## SAA (Serum amyloid A protein) in Gallus gallus [A0A8V0ZXK9]

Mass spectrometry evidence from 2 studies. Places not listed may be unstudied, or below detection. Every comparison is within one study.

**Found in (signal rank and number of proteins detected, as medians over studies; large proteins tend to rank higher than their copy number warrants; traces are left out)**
liver; rank 2700 of 5300 (1 study)

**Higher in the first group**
blood plasma of Ross 308 broiler chickens | susceptible H7N1 HPAIV-infected birds (48 h) vs uninfected controls | 13-fold (n=2)

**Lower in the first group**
blood plasma of Ross 308 broiler chickens | resilient vs susceptible birds, 48 h after H7N1 HPAIV infection | 7.3-fold (n=2)